## Cryptococcus neoformans Heat shock 70kDa protein 4 (CNAG_06208)

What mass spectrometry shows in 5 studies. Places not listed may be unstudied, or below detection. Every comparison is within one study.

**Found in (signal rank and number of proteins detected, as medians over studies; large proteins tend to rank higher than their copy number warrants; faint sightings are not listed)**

- cultured cells [no. 13 of 2700 (3 studies, 10 to 140)]

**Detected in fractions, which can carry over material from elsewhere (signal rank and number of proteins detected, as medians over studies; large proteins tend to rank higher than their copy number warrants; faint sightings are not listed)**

- cultured cells, cytoplasm [no. 47 of 820 (1 study)]

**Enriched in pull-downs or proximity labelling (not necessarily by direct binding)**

- Dnj4-HA pull-down vs untagged wild-type control — anti-HA pull-downs from Cryptococcus neoformans var. grubii H99 cells grown in YPD — 4.6-fold (n=2)